## Proteins in cell pellets of an artificial four-member human gut bacterial consortium grown on fructose (rows 1–321 of 2891)

Four gut bacteria of human origin (Anaerobutyricum hallii, Roseburia intestinalis, Marvinbryantia formatexigens and Faecalibacterium prausnitzii) were grown anaerobically in YCFA medium with fructose. This is the 'artificial' consortium, which the study keeps separate from the one grown together. Cell-pellet proteins were measured by label-free mass spectrometry against the combined member genomes.

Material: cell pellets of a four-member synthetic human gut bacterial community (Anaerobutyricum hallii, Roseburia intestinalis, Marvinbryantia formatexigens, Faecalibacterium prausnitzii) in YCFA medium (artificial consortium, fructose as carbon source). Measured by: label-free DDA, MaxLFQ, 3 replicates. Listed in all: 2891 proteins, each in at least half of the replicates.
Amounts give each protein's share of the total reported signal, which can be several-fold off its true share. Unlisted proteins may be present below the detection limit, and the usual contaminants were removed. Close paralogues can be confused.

| gene or accession | protein | organism | amount (ppm) |
| --- | --- | --- | --- |
| WP_005931138.1 | type I glyceraldehyde-3-phosphate dehydrogenase | Faecalibacterium prausnitzii | 31000 |
| WP_005932742.1 | acetyl-CoA C-acetyltransferase | Faecalibacterium prausnitzii | 29000 |
| WP_005930548.1 | elongation factor Tu | Faecalibacterium prausnitzii | 26000 |
| WP_005935035.1 | hypothetical protein |  | 20000 |
| FAEPRAA2165_01342 | Microbial anti-inflammatory molecule | Faecalibacterium duncaniae | 18000 |
| WP_035394767.1 | nitrogen fixation protein NifU | Faecalibacterium prausnitzii | 17000 |
| WP_005932746.1 | 3-hydroxybutyryl-CoA dehydrogenase | Faecalibacterium prausnitzii | 14000 |
| WP_006859046.1 | elongation factor Tu |  | 12000 |
| WP_005932750.1 | electron transfer flavoprotein subunit beta/FixA family protein | Faecalibacterium prausnitzii | 11000 |
| WP_005929303.1 | bifunctional 4-hydroxy-3-methylbut-2-enyl diphosphate reductase/30S ribosomal protein S1 | Faecalibacterium prausnitzii | 11000 |
| WP_015560964.1 | acetyl-CoA C-acetyltransferase |  | 8600 |
| WP_005931064.1 | phosphoglycerate kinase | Faecalibacterium prausnitzii | 8500 |
| WP_005932744.1 | enoyl-CoA hydratase | Faecalibacterium prausnitzii | 7800 |
| WP_006855636.1 | substrate-binding domain-containing protein | Roseburia intestinalis | 7700 |
| WP_035394757.1 | formate C-acetyltransferase | Faecalibacterium prausnitzii | 7500 |
| WP_005932850.1 | elongation factor Ts | Faecalibacterium prausnitzii | 7200 |
| WP_005934907.1 | 50S ribosomal protein L6 | Faecalibacterium prausnitzii | 6900 |
| WP_035394408.1 | 50S ribosomal protein L21 | Faecalibacterium prausnitzii | 6800 |
| WP_005931165.1 | 50S ribosomal protein L7/L12 | Faecalibacterium prausnitzii | 6300 |
| WP_006855162.1 | electron transfer flavoprotein subunit alpha/FixB family protein | Roseburia intestinalis | 5900 |
| WP_005932752.1 | electron transfer flavoprotein subunit alpha/FixB family protein | Faecalibacterium prausnitzii | 5900 |
| WP_005935203.1 | class II fructose-1,6-bisphosphate aldolase | Faecalibacterium prausnitzii | 5800 |
| WP_005921120.1 | zinc-binding protein |  | 5700 |
| WP_005930157.1 | pyruvate, phosphate dikinase | Faecalibacterium prausnitzii | 5700 |
| WP_006855164.1 | acyl-CoA dehydrogenase |  | 5700 |
| WP_005934914.1 | 30S ribosomal protein S3 |  | 5500 |
| WP_006858743.1 | hypothetical protein |  | 5400 |
| WP_006858106.1 | type I glyceraldehyde-3-phosphate dehydrogenase |  | 5400 |
| WP_005934816.1 | phosphoenolpyruvate carboxykinase (ATP) | Faecalibacterium prausnitzii | 5300 |
| WP_006858744.1 | hypothetical protein |  | 5300 |
| WP_005931061.1 | triose-phosphate isomerase | Faecalibacterium prausnitzii | 5200 |
| WP_006855857.1 | 3-hydroxybutyryl-CoA dehydratase | Roseburia intestinalis | 5000 |
| WP_006855163.1 | electron transfer flavoprotein subunit beta/FixA family protein |  | 4900 |
| WP_005934911.1 | 50S ribosomal protein L24 |  | 4900 |
| WP_005932748.1 | acyl-CoA dehydrogenase | Faecalibacterium prausnitzii | 4900 |
| WP_015520873.1 | 3-hydroxyacyl-CoA dehydrogenase |  | 4800 |
| WP_005931168.1 | 50S ribosomal protein L10 | Faecalibacterium prausnitzii | 4700 |
| WP_005937976.1 | 30S ribosomal protein S13 |  | 4600 |
| WP_005932902.1 | elongation factor P | Faecalibacterium prausnitzii | 4500 |
| WP_005932669.1 | propionyl-CoA carboxylase | Faecalibacterium prausnitzii | 4500 |
| WP_005929235.1 | carbon starvation protein A | Faecalibacterium prausnitzii | 4400 |
| WP_005934893.1 | 30S ribosomal protein S4 | Faecalibacterium prausnitzii | 4400 |
| WP_035394124.1 | hypothetical protein | Faecalibacterium prausnitzii | 4200 |
| WP_005929090.1 | pyruvate:ferredoxin (flavodoxin) oxidoreductase | Faecalibacterium prausnitzii | 4100 |
| WP_005931176.1 | 50S ribosomal protein L1 | Faecalibacterium prausnitzii | 4100 |
| WP_005931181.1 | 50S ribosomal protein L11 | Faecalibacterium prausnitzii | 3900 |
| WP_099357292.1 | substrate-binding domain-containing protein | Faecalibacterium prausnitzii | 3800 |
| WP_005931922.1 | hypothetical protein | Faecalibacterium prausnitzii | 3800 |
| WP_005920365.1 | HPr family phosphocarrier protein |  | 3700 |
| EET59266.1 | glyceraldehyde-3-phosphate dehydrogenase, type I | Marvinbryantia formatexigens | 3500 |
| WP_005933521.1 | ABC transporter substrate-binding protein | Faecalibacterium prausnitzii | 3300 |
| WP_005934908.1 | 30S ribosomal protein S8 |  | 3300 |
| WP_005934909.1 | 50S ribosomal protein L5 |  | 3200 |
| WP_005934920.1 | 50S ribosomal protein L4 | Faecalibacterium prausnitzii | 3200 |
| WP_005932243.1 | twin-arginine translocation signal domain-containing protein | Faecalibacterium prausnitzii | 3100 |
| WP_035393669.1 | BMP family ABC transporter substrate-binding protein | Faecalibacterium prausnitzii | 3100 |
| WP_134523355.1 | pyruvate, phosphate dikinase | Roseburia intestinalis | 3100 |
| WP_005934919.1 | 50S ribosomal protein L23 |  | 3000 |
| WP_005934894.1 | 30S ribosomal protein S11 |  | 3000 |
| WP_006857464.1 | elongation factor Ts | Roseburia intestinalis | 3000 |
| WP_006858105.1 | phosphoglycerate kinase |  | 3000 |
| WP_035394088.1 | 30S ribosomal protein S2 | Faecalibacterium prausnitzii | 2900 |
| WP_035394840.1 | ACP S-malonyltransferase | Faecalibacterium prausnitzii | 2900 |
| WP_005935155.1 | RnfABCDGE type electron transport complex subunit B | Faecalibacterium prausnitzii | 2800 |
| WP_005934917.1 | 50S ribosomal protein L2 | Faecalibacterium prausnitzii | 2800 |
| WP_082210757.1 | elongation factor G | Faecalibacterium prausnitzii | 2800 |
| WP_006856622.1 | extracellular solute-binding protein | Roseburia intestinalis | 2700 |
| EET58967.1 | translation elongation factor Tu | Marvinbryantia formatexigens | 2700 |
| WP_035394747.1 | DNA-directed RNA polymerase subunit alpha | Faecalibacterium prausnitzii | 2700 |
| WP_005934342.1 | trigger factor | Faecalibacterium prausnitzii | 2700 |
| WP_006858040.1 | 30S ribosomal protein S1 | Roseburia intestinalis | 2700 |
| WP_006858104.1 | triose-phosphate isomerase |  | 2600 |
| WP_005935358.1 | sn-glycerol-3-phosphate ABC transporter ATP-binding protein UgpC | Faecalibacterium prausnitzii | 2600 |
| WP_035393999.1 | LL-diaminopimelate aminotransferase | Faecalibacterium prausnitzii | 2600 |
| WP_005930552.1 | 30S ribosomal protein S7 |  | 2500 |
| WP_035394456.1 | 50S ribosomal protein L19 | Faecalibacterium prausnitzii | 2500 |
| WP_006855227.1 | class II fructose-1,6-bisphosphate aldolase |  | 2400 |
| WP_006855725.1 | 50S ribosomal protein L10 | Roseburia intestinalis | 2400 |
| WP_035394444.1 | aspartate-semialdehyde dehydrogenase | Faecalibacterium prausnitzii | 2400 |
| WP_015521323.1 | sn-glycerol-3-phosphate ABC transporter ATP-binding protein UgpC | Roseburia intestinalis | 2300 |
| WP_035393670.1 | purine-nucleoside phosphorylase | Faecalibacterium prausnitzii | 2300 |
| WP_005934921.1 | 50S ribosomal protein L3 | Faecalibacterium prausnitzii | 2300 |
| WP_006855284.1 | NADP-specific glutamate dehydrogenase | Roseburia intestinalis | 2200 |
| WP_055195251.1 | elongation factor G | Roseburia intestinalis | 2200 |
| WP_006857953.1 | pyruvate:ferredoxin (flavodoxin) oxidoreductase | Roseburia intestinalis | 2200 |
| EET62624.1 | ABC transporter, solute-binding protein | Marvinbryantia formatexigens | 2200 |
| WP_005934906.1 | 50S ribosomal protein L18 | Faecalibacterium prausnitzii | 2200 |
| WP_005929625.1 | twin-arginine translocation signal domain-containing protein | Faecalibacterium prausnitzii | 2200 |
| WP_006858020.1 | phosphoenolpyruvate carboxykinase (ATP) | Roseburia intestinalis | 2200 |
| WP_005934902.1 | 50S ribosomal protein L15 |  | 2000 |
| WP_006856942.1 | DUF2961 domain-containing protein |  | 2000 |
| WP_005932672.1 | oxaloacetate decarboxylase subunit alpha | Faecalibacterium prausnitzii | 2000 |
| WP_005935295.1 | acyl carrier protein | Faecalibacterium prausnitzii | 2000 |
| WP_006857199.1 | cysteine synthase A | Roseburia intestinalis | 2000 |
| WP_005934905.1 | 30S ribosomal protein S5 | Faecalibacterium prausnitzii | 1900 |
| WP_015561558.1 | phosphate acetyltransferase | Roseburia intestinalis | 1900 |
| WP_035394078.1 | reverse rubrerythrin-1 | Faecalibacterium prausnitzii | 1900 |
| WP_006855724.1 | 50S ribosomal protein L7/L12 | Roseburia intestinalis | 1900 |
| WP_035394122.1 | 4Fe-4S binding protein | Faecalibacterium prausnitzii | 1900 |
| WP_005932671.1 | biotin/lipoyl-binding protein | Faecalibacterium prausnitzii | 1800 |
| WP_005931058.1 | 2,3-bisphosphoglycerate-independent phosphoglycerate mutase | Faecalibacterium prausnitzii | 1800 |
| WP_005934923.1 | 30S ribosomal protein S10 |  | 1800 |
| WP_005932941.1 | glucose-6-phosphate isomerase | Faecalibacterium prausnitzii | 1800 |
| WP_005932785.1 | aminopeptidase | Faecalibacterium prausnitzii | 1700 |
| WP_015560096.1 | 30S ribosomal protein S13 |  | 1700 |
| WP_035394173.1 | lactaldehyde reductase | Faecalibacterium prausnitzii | 1700 |
| WP_005929995.1 | 30S ribosomal protein S9 |  | 1700 |
| EET58651.1 | sugar-binding domain protein | Marvinbryantia formatexigens | 1700 |
| WP_005934828.1 | hypothetical protein | Faecalibacterium prausnitzii | 1600 |
| WP_005930554.1 | 30S ribosomal protein S12 | Faecalibacterium prausnitzii | 1500 |
| WP_006857855.1 | 30S ribosomal protein S8 | Roseburia intestinalis | 1500 |
| WP_005932736.1 | butyryl-CoA:acetate CoA-transferase | Faecalibacterium prausnitzii | 1500 |
| EET58157.1 | conserved carboxylase domain protein | Marvinbryantia formatexigens | 1500 |
| WP_005933879.1 | ribosome recycling factor | Faecalibacterium prausnitzii | 1500 |
| WP_005932539.1 | chaperonin GroEL | Faecalibacterium prausnitzii | 1400 |
| WP_006855727.1 | 50S ribosomal protein L1 | Roseburia intestinalis | 1400 |
| WP_005934211.1 | 4-hydroxy-tetrahydrodipicolinate synthase | Faecalibacterium prausnitzii | 1400 |
| WP_005923362.1 | 50S ribosomal protein L27 |  | 1400 |
| WP_006857946.1 | PLP-dependent transferase | Roseburia intestinalis | 1400 |
| WP_005932298.1 | proline--tRNA ligase | Faecalibacterium prausnitzii | 1400 |
| WP_005931805.1 | phosphate acetyltransferase | Faecalibacterium prausnitzii | 1400 |
| WP_006857853.1 | 30S ribosomal protein S5 |  | 1400 |
| WP_006858501.1 | iron-containing alcohol dehydrogenase | Roseburia intestinalis | 1400 |
| WP_006857763.1 | amino acid ABC transporter substrate-binding protein | Roseburia intestinalis | 1400 |
| WP_005935034.1 | flavocytochrome c | Faecalibacterium prausnitzii | 1400 |
| WP_006858219.1 | trigger factor | Roseburia intestinalis | 1400 |
| WP_005921882.1 | 50S ribosomal protein L22 |  | 1400 |
| WP_035393712.1 | uracil phosphoribosyltransferase | Faecalibacterium prausnitzii | 1400 |
| WP_006858754.1 | ketol-acid reductoisomerase | Roseburia intestinalis | 1400 |
| WP_006858048.1 | biotin/lipoyl-binding protein | Roseburia intestinalis | 1300 |
| WP_044998851.1 | sucrose phosphorylase | Roseburia intestinalis | 1300 |
| WP_005936491.1 | glucose-1-phosphate thymidylyltransferase RfbA | Faecalibacterium prausnitzii | 1300 |
| WP_044999084.1 | glucose-6-phosphate isomerase |  | 1300 |
| WP_005934891.1 | 50S ribosomal protein L17 |  | 1300 |
| WP_006857073.1 | NADH peroxidase |  | 1300 |
| WP_005933880.1 | UMP kinase | Faecalibacterium prausnitzii | 1300 |
| WP_006857863.1 | 30S ribosomal protein S3 | Roseburia intestinalis | 1300 |
| WP_005934913.1 | 50S ribosomal protein L16 |  | 1300 |
| EET59268.1 | triose-phosphate isomerase | Marvinbryantia formatexigens | 1300 |
| WP_005932823.1 | IMP dehydrogenase | Faecalibacterium prausnitzii | 1300 |
| WP_006855891.1 | GDP-mannose 4,6-dehydratase | Roseburia intestinalis | 1300 |
| WP_097770979.1 | transcription termination/antitermination protein NusA | Faecalibacterium prausnitzii | 1200 |
| EET60791.1 | sugar ABC transporter, periplasmic sugar-binding protein | Marvinbryantia formatexigens | 1200 |
| WP_035393660.1 | FprA family A-type flavoprotein | Faecalibacterium prausnitzii | 1200 |
| WP_005934665.1 | molecular chaperone DnaK | Faecalibacterium prausnitzii | 1200 |
| WP_005935552.1 | 50S ribosomal protein L20 |  | 1200 |
| EET62137.1 | fructose-1,6-bisphosphate aldolase, class II | Marvinbryantia formatexigens | 1200 |
| WP_035393267.1 | hypothetical protein | Faecalibacterium prausnitzii | 1200 |
| WP_006857842.1 | 50S ribosomal protein L17 |  | 1200 |
| WP_006856084.1 | 50S ribosomal protein L21 |  | 1200 |
| WP_005928694.1 | N-acetylglucosamine-6-phosphate deacetylase | Faecalibacterium prausnitzii | 1200 |
| WP_005929998.1 | 50S ribosomal protein L13 | Faecalibacterium prausnitzii | 1200 |
| WP_096239477.1 | type I glyceraldehyde-3-phosphate dehydrogenase |  | 1200 |
| WP_005921877.1 | 30S ribosomal protein S17 |  | 1200 |
| WP_005934900.1 | adenylate kinase | Faecalibacterium prausnitzii | 1200 |
| WP_006857857.1 | 50S ribosomal protein L5 |  | 1200 |
| EET61714.1 | phosphate acetyltransferase | Marvinbryantia formatexigens | 1100 |
| WP_006857867.1 | 50S ribosomal protein L4 | Roseburia intestinalis | 1100 |
| WP_005935131.1 | dTDP-4-dehydrorhamnose 3,5-epimerase | Faecalibacterium prausnitzii | 1100 |
| WP_006855941.1 | ABC transporter substrate-binding protein | Roseburia intestinalis | 1100 |
| WP_098922298.1 | ATP-dependent Clp endopeptidase proteolytic subunit ClpP | Faecalibacterium prausnitzii | 1100 |
| EET61258.1 | pyruvate synthase | Marvinbryantia formatexigens | 1100 |
| WP_005934505.1 | acetate kinase | Faecalibacterium prausnitzii | 1100 |
| WP_005928481.1 | transketolase family protein | Faecalibacterium prausnitzii | 1100 |
| EET59397.1 | ketol-acid reductoisomerase | Marvinbryantia formatexigens | 1100 |
| WP_006857843.1 | DNA-directed RNA polymerase subunit alpha |  | 1100 |
| WP_005935303.1 | DUF561 domain-containing protein | Faecalibacterium prausnitzii | 1000 |
| WP_006858037.1 | electron transport complex subunit RsxC | Roseburia intestinalis | 1000 |
| WP_006856626.1 | glycoside hydrolase family 32 protein | Roseburia intestinalis | 1000 |
| WP_005935299.1 | acetyl-CoA carboxylase carboxyltransferase subunit alpha | Faecalibacterium prausnitzii | 1000 |
| WP_005934452.1 | hypothetical protein | Faecalibacterium prausnitzii | 1000 |
| WP_005935145.1 | electron transport complex subunit RsxC | Faecalibacterium prausnitzii | 1000 |
| WP_035394668.1 | extracellular solute-binding protein | Faecalibacterium prausnitzii | 1000 |
| EET61666.1 | tetrahydrofolate dehydrogenase/cyclohydrolase, NAD(P)-binding domain protein | Marvinbryantia formatexigens | 1000 |
| WP_099357267.1 | KH domain-containing protein | Faecalibacterium prausnitzii | 990 |
| WP_005930193.1 | HPr family phosphocarrier protein | Faecalibacterium prausnitzii | 990 |
| WP_015560359.1 | hypothetical protein | Roseburia intestinalis | 990 |
| WP_035393473.1 | ABC transporter substrate-binding protein | Faecalibacterium prausnitzii | 970 |
| WP_099357340.1 | translation initiation factor IF-3 | Faecalibacterium prausnitzii | 970 |
| EET58162.1 | putative ribosomal protein S1 | Marvinbryantia formatexigens | 970 |
| EET58428.1 | ribosomal protein L21 | Marvinbryantia formatexigens | 970 |
| WP_006858548.1 | acetate kinase | Roseburia intestinalis | 970 |
| WP_006858046.1 | oxaloacetate decarboxylase subunit alpha | Roseburia intestinalis | 960 |
| WP_005929276.1 | orotidine-5'-phosphate decarboxylase | Faecalibacterium prausnitzii | 950 |
| EET58217.1 | Glu/Leu/Phe/Val dehydrogenase, dimerization domain protein | Marvinbryantia formatexigens | 950 |
| EET58102.1 | hypothetical protein BRYFOR_09948 | Marvinbryantia formatexigens | 940 |
| WP_006857862.1 | 50S ribosomal protein L16 |  | 940 |
| WP_035393285.1 | orotate phosphoribosyltransferase | Faecalibacterium prausnitzii | 940 |
| WP_096240195.1 | pyruvate, phosphate dikinase |  | 920 |
| WP_006857868.1 | 50S ribosomal protein L3 | Roseburia intestinalis | 910 |
| WP_005931184.1 | transcription termination/antitermination protein NusG | Faecalibacterium prausnitzii | 900 |
| WP_006856202.1 | ABC transporter substrate-binding protein | Roseburia intestinalis | 900 |
| WP_035393193.1 | glucosamine-6-phosphate deaminase | Faecalibacterium prausnitzii | 900 |
| WP_006856398.1 | ribosome-associated translation inhibitor RaiA |  | 900 |
| WP_005929208.1 | M18 family aminopeptidase | Faecalibacterium prausnitzii | 890 |
| WP_005930261.1 | F0F1 ATP synthase subunit beta | Faecalibacterium prausnitzii | 890 |
| WP_005931436.1 | sugar kinase | Faecalibacterium prausnitzii | 890 |
| WP_099357176.1 | aspartate--tRNA(Asn) ligase | Faecalibacterium prausnitzii | 890 |
| WP_005934679.1 | peptidylprolyl isomerase | Faecalibacterium prausnitzii | 890 |
| WP_005929709.1 | 30S ribosomal protein S20 |  | 880 |
| WP_005934521.1 | cysteine desulfurase | Faecalibacterium prausnitzii | 880 |
| WP_006858652.1 | elongation factor P | Roseburia intestinalis | 880 |
| WP_005932891.1 | ribosome silencing factor | Faecalibacterium prausnitzii | 870 |
| WP_005929296.1 | deoxyribose-phosphate aldolase | Faecalibacterium prausnitzii | 870 |
| WP_005936461.1 | ribose-phosphate pyrophosphokinase | Faecalibacterium prausnitzii | 860 |
| WP_005930269.1 | F0F1 ATP synthase subunit alpha | Faecalibacterium prausnitzii | 860 |
| WP_035393289.1 | methionine adenosyltransferase | Faecalibacterium prausnitzii | 860 |
| WP_005933898.1 | NADP-specific glutamate dehydrogenase | Faecalibacterium prausnitzii | 860 |
| WP_015520416.1 | chaperonin GroEL | Roseburia intestinalis | 860 |
| WP_005921875.1 | 50S ribosomal protein L14 |  | 850 |
| WP_005929673.1 | hypothetical protein | Faecalibacterium prausnitzii | 850 |
| EET60104.1 | 50S ribosomal protein L4 | Marvinbryantia formatexigens | 850 |
| WP_006856615.1 | 30S ribosomal protein S6 |  | 840 |
| EET61713.1 | acetate kinase | Marvinbryantia formatexigens | 840 |
| WP_096238950.1 | acetyl-CoA C-acetyltransferase |  | 830 |
| WP_005932536.1 | co-chaperone GroES | Faecalibacterium prausnitzii | 830 |
| WP_005935636.1 | cell division protein FtsZ | Faecalibacterium prausnitzii | 830 |
| WP_006857864.1 | 50S ribosomal protein L22 |  | 830 |
| WP_005936500.1 | dTDP-glucose 4,6-dehydratase | Faecalibacterium prausnitzii | 830 |
| WP_005932905.1 | hypothetical protein | Faecalibacterium prausnitzii | 820 |
| EET59354.1 | phosphoenolpyruvate carboxykinase (ATP) | Marvinbryantia formatexigens | 820 |
| WP_006855573.1 | 6-phosphofructokinase | Roseburia intestinalis | 820 |
| WP_005933140.1 | polyribonucleotide nucleotidyltransferase | Faecalibacterium prausnitzii | 820 |
| WP_035394477.1 | aspartate carbamoyltransferase | Faecalibacterium prausnitzii | 820 |
| WP_044921142.1 | electron transfer flavoprotein subunit alpha/FixB family protein |  | 820 |
| WP_005928461.1 | cytidylate kinase-like family protein | Faecalibacterium prausnitzii | 800 |
| EET59267.1 | phosphoglycerate kinase | Marvinbryantia formatexigens | 800 |
| WP_005929676.1 | hypothetical protein | Faecalibacterium prausnitzii | 790 |
| WP_005931434.1 | bifunctional 4-hydroxy-2-oxoglutarate aldolase/2-dehydro-3-deoxy-phosphogluconate aldolase | Faecalibacterium prausnitzii | 790 |
| WP_006857384.1 | pyridoxal 5'-phosphate synthase lyase subunit PdxS |  | 780 |
| WP_022113033.1 | propionyl-CoA carboxylase subunit beta | Roseburia intestinalis | 780 |
| WP_005934841.1 | carbohydrate kinase | Faecalibacterium prausnitzii | 770 |
| WP_006855268.1 | F0F1 ATP synthase subunit beta | Roseburia intestinalis | 770 |
| WP_005934941.1 | extracellular solute-binding protein | Faecalibacterium prausnitzii | 770 |
| WP_005933929.1 | YebC/PmpR family DNA-binding transcriptional regulator | Faecalibacterium prausnitzii | 770 |
| WP_097773338.1 | amino acid ABC transporter substrate-binding protein | Faecalibacterium prausnitzii | 760 |
| EET60192.1 | chaperone protein DnaK | Marvinbryantia formatexigens | 760 |
| WP_035393178.1 | transketolase | Faecalibacterium prausnitzii | 760 |
| WP_035394198.1 | SPFH/Band 7/PHB domain protein | Faecalibacterium prausnitzii | 750 |
| WP_035393739.1 | hypothetical protein | Faecalibacterium prausnitzii | 740 |
| WP_082241348.1 | glucose-1-phosphate adenylyltransferase | Roseburia intestinalis | 720 |
| WP_035395069.1 | C69 family dipeptidase | Faecalibacterium prausnitzii | 720 |
| EET60120.1 | ribosomal protein S5 | Marvinbryantia formatexigens | 720 |
| WP_006858687.1 | transketolase family protein | Roseburia intestinalis | 720 |
| WP_096241211.1 | elongation factor Tu | Anaerobutyricum hallii | 720 |
| WP_006855761.1 | chemotaxis protein CheV | Roseburia intestinalis | 720 |
| WP_099357303.1 | DNA-directed RNA polymerase subunit beta | Faecalibacterium prausnitzii | 710 |
| WP_044998452.1 | phosphate/phosphite/phosphonate ABC transporter substrate-binding protein | Roseburia intestinalis | 710 |
| WP_005932328.1 | glycogen/starch/alpha-glucan phosphorylase | Faecalibacterium prausnitzii | 700 |
| WP_006855266.1 | F0F1 ATP synthase subunit alpha |  | 700 |
| EET58101.1 | hypothetical protein BRYFOR_09947 | Marvinbryantia formatexigens | 690 |
| WP_005933450.1 | zinc-ribbon domain-containing protein | Faecalibacterium prausnitzii | 690 |
| WP_006855342.1 | SPFH/Band 7/PHB domain protein |  | 680 |
| WP_006856247.1 | TerD family protein |  | 680 |
| WP_005933531.1 | hypothetical protein | Faecalibacterium prausnitzii | 680 |
| WP_015560436.1 | 4Fe-4S binding protein | Roseburia intestinalis | 680 |
| WP_035394824.1 | adenylosuccinate synthase | Faecalibacterium prausnitzii | 680 |
| WP_005933847.1 | DAK2 domain-containing protein | Faecalibacterium prausnitzii | 670 |
| WP_097771144.1 | 6-phosphofructokinase | Faecalibacterium prausnitzii | 650 |
| EET58978.1 | 30S ribosomal protein S13 | Marvinbryantia formatexigens | 650 |
| EET60019.1 | ribosomal protein L7/L12 | Marvinbryantia formatexigens | 650 |
| WP_006858036.1 | RnfABCDGE type electron transport complex subunit G |  | 650 |
| WP_015519990.1 | 50S ribosomal protein L2 | Roseburia intestinalis | 650 |
| EET60610.1 | putative UTP--hexose-1-phosphate uridylyltransferase | Marvinbryantia formatexigens | 650 |
| WP_006858738.1 | aspartate-semialdehyde dehydrogenase | Roseburia intestinalis | 640 |
| WP_005928997.1 | trigger factor | Faecalibacterium prausnitzii | 640 |
| WP_005928825.1 | glycoside hydrolase family 2 protein | Faecalibacterium prausnitzii | 640 |
| WP_005930390.1 | 1-phosphofructokinase | Faecalibacterium prausnitzii | 640 |
| WP_006855677.1 | peptidylprolyl isomerase | Roseburia intestinalis | 640 |
| WP_006857854.1 | 50S ribosomal protein L18 |  | 630 |
| WP_035394752.1 | 30S ribosomal protein S16 | Faecalibacterium prausnitzii | 630 |
| WP_006858416.1 | 30S ribosomal protein S20 |  | 630 |
| EET60015.1 | Phosphofructokinase | Marvinbryantia formatexigens | 630 |
| WP_006857009.1 | molecular chaperone DnaK | Roseburia intestinalis | 620 |
| WP_005936447.1 | cysteine synthase A | Faecalibacterium prausnitzii | 620 |
| WP_055195091.1 | sugar ABC transporter substrate-binding protein | Roseburia intestinalis | 620 |
| WP_035394787.1 | acyl--CoA ligase | Faecalibacterium prausnitzii | 620 |
| WP_006856248.1 | TerD family protein | Roseburia intestinalis | 620 |
| WP_006857844.1 | 30S ribosomal protein S4 | Roseburia intestinalis | 610 |
| WP_005928879.1 | argininosuccinate synthase | Faecalibacterium prausnitzii | 610 |
| WP_006859607.1 | glycoside hydrolase family 43 protein |  | 600 |
| WP_006856630.1 | carbohydrate kinase | Roseburia intestinalis | 600 |
| WP_006855728.1 | 50S ribosomal protein L11 |  | 600 |
| WP_005936494.1 | dTDP-4-dehydrorhamnose reductase | Faecalibacterium prausnitzii | 600 |
| EET62838.1 | ABC transporter, solute-binding protein | Marvinbryantia formatexigens | 600 |
| WP_005935313.1 | 3-hydroxyacyl-ACP dehydratase FabZ | Faecalibacterium prausnitzii | 590 |
| WP_005932353.1 | rod shape-determining protein | Faecalibacterium prausnitzii | 590 |
| WP_005930299.1 | glucose-1-phosphate adenylyltransferase subunit GlgD | Faecalibacterium prausnitzii | 590 |
| WP_021906452.1 | electron transfer flavoprotein subunit beta/FixA family protein | Anaerobutyricum hallii | 590 |
| WP_006855634.1 | sugar ABC transporter ATP-binding protein | Roseburia intestinalis | 590 |
| WP_005930302.1 | glucose-1-phosphate adenylyltransferase | Faecalibacterium prausnitzii | 590 |
| WP_006857916.1 | lactonase family protein | Roseburia intestinalis | 590 |
| WP_005935141.1 | hypothetical protein | Faecalibacterium prausnitzii | 580 |
| WP_006857866.1 | 50S ribosomal protein L23 |  | 580 |
| WP_005933515.1 | 30S ribosomal protein S18 | Faecalibacterium prausnitzii | 580 |
| WP_005932368.1 | methylglyoxal synthase | Faecalibacterium prausnitzii | 580 |
| WP_005932253.1 | Tat pathway signal sequence | Faecalibacterium prausnitzii | 570 |
| WP_005933513.1 | single-stranded DNA-binding protein | Faecalibacterium prausnitzii | 570 |
| WP_005934972.1 | pyruvate formate lyase-activating protein | Faecalibacterium prausnitzii | 570 |
| WP_005930560.1 | DNA-directed RNA polymerase subunit beta' | Faecalibacterium prausnitzii | 570 |
| EET62364.1 | chaperonin GroEL | Marvinbryantia formatexigens | 570 |
| WP_015520458.1 | polymer-forming cytoskeletal protein | Roseburia intestinalis | 570 |
| WP_005933510.1 | 30S ribosomal protein S6 | Faecalibacterium prausnitzii | 560 |
| EET59724.1 | phosphate/phosphite/phosphonate ABC transporter, periplasmic binding protein | Marvinbryantia formatexigens | 560 |
| WP_006857616.1 | hypothetical protein | Roseburia intestinalis | 560 |
| EET58470.1 | ABC transporter, ATP-binding protein | Marvinbryantia formatexigens | 550 |
| WP_006856027.1 | fibronectin type III domain-containing protein | Roseburia intestinalis | 550 |
| CS5D02G425100.1.cds1 |  |  | 550 |
| EET58975.1 | DNA-directed RNA polymerase, alpha subunit | Marvinbryantia formatexigens | 550 |
| WP_005934832.1 | glycoside hydrolase family 32 protein | Faecalibacterium prausnitzii | 540 |
| WP_015559362.1 | hypothetical protein | Roseburia intestinalis | 540 |
| CS5B02G162800.1 |  |  | 540 |
| WP_035394469.1 | extracellular solute-binding protein | Faecalibacterium prausnitzii | 540 |
| WP_096241089.1 | 50S ribosomal protein L7/L12 |  | 540 |
| WP_005936441.1 | glutamine--tRNA ligase/YqeY domain fusion protein | Faecalibacterium prausnitzii | 540 |
| WP_005934653.1 | diguanylate cyclase | Faecalibacterium prausnitzii | 540 |
| EET60117.1 | ribosomal protein S8 | Marvinbryantia formatexigens | 530 |
| WP_005930161.1 | UDP-N-acetylglucosamine diphosphorylase | Faecalibacterium prausnitzii | 530 |
| WP_006855233.1 | aminopeptidase | Roseburia intestinalis | 530 |
| WP_005934830.1 | GTP-binding protein | Faecalibacterium prausnitzii | 530 |
| WP_022112309.1 | 30S ribosomal protein S2 |  | 530 |

Faecalibacterium prausnitzii's Microbial Anti-inflammatory Molecule (MAM), a small protein linked to this species' anti-inflammatory effects, ranks among the most abundant entries. Also near the top are glyceraldehyde-3-phosphate dehydrogenase and the butyrate-forming chain: acetyl-CoA acetyltransferase, 3-hydroxybutyryl-CoA dehydrogenase, enoyl-CoA hydratase, acyl-CoA dehydrogenase and electron transfer flavoproteins.